## Clathrin coat assembly protein AP180 (Snap91), Rattus norvegicus

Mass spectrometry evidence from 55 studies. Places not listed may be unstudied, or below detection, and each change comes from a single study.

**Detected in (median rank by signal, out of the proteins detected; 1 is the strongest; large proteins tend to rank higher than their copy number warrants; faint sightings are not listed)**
• nucleus accumbens	#120 of 5900 (2 studies, 97 to 150)
• frontal cortex	#120 of 5800 (2 studies, 120 to 130)
• neocortex	#100 of 3300 (1 study)
• medial prefrontal cortex	#150 of 4500 (1 study)
• hippocampus	#180 of 4000 (11 studies, middle half 160 to 190)
• medial amygdala	#210 of 4500 (1 study)
• cerebellum molecular layer	#250 of 5100 (1 study)
• lateral septum	#240 of 3800 (1 study)
• cerebellar white matter	#290 of 4900 (1 study)
• spinal dorsal horn	#190 of 1700 (1 study)
• cultured neuronal cells	#420 of 6300 (1 study)
• spinal cord	#420 of 5500 (4 studies, 280 to 1000)
• cerebral cortex	#380 of 3900 (1 study)
• brain	#340 of 2800 (7 studies, 140 to 1800)
• cortical neurons	#460 of 4700 (1 study)
• neurointermediate lobe of pituitary	#590 of 7400 (2 studies, 520 to 660)
• visual cortex	#320 of 1900 (1 study)
• retina	#170 of 520 (2 studies, 130 to 210)
• trigeminal ganglion	#1100 of 4800 (1 study)
• PC12 cells	#930 of 3600 (3 studies, 480 to 1100)
• ependymal cells	#780 of 1100 (1 study)
• cardiomyocytes	#1500 of 4000 (3 studies, 1200 to 2600)
• INS-1E cells	#4300 of 10000 (1 study)
• heart left ventricle	#2700 of 3900 (1 study)
• heart	#3400 of 5500 (2 studies, 2900 to 3900)

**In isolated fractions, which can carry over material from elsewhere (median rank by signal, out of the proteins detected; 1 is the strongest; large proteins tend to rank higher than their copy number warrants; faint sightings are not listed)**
• frontal cortex, synaptosomes	#120 of 6700 (1 study)
• striatum, membranes	#130 of 2400 (1 study)
• hippocampus, synaptoneurosomes	#180 of 3800 (1 study)
• prefrontal cortex, cytosol	#130 of 1200 (2 studies)
• prefrontal cortex, synaptosomes	#180 of 1800 (1 study)
• prefrontal cortex, non-synaptic mitochondria	#160 of 960 (1 study)
• prefrontal cortex, synaptosol	#170 of 850 (1 study)
• cultured neuronal cells, culture medium	#310 of 2900 (1 study)
• PC12 cells, culture medium	#510 of 1900 (1 study)

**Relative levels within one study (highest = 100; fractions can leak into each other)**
• brain 100
• fractions of INS-1E cells: cytoplasm 100, nucleus 55, whole 48, membranes 30

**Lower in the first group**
• rat PC12 cells (total cell lysate); ATG5 knockout vs wild type: 1.9-fold (n=3)

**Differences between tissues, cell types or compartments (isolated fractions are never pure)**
• Rattus norvegicus brain; synaptic vesicle fraction vs synaptosome fraction: 47-fold lower (n=3)
• Rattus norvegicus; brain vs liver: quantified only in brain (n=3)
• Rattus norvegicus; cardiac fibroblasts vs cardiomyocytes: 3.7-fold lower (n=3)
• Rattus norvegicus INS-1E cells; cytoplasm vs total lysate: 1.5-fold higher (n=3)
• Rattus norvegicus INS-1E cells; membrane fraction vs total lysate: 2-fold lower (n=3)